# PC O-16:0_18:3

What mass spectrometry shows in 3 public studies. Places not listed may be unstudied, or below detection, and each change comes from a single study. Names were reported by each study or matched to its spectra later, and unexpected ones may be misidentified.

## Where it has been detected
skeletal muscle (Danio rerio): 1 study
HEK293 cells (Homo sapiens): 1 study
tongue (Homo sapiens): 1 study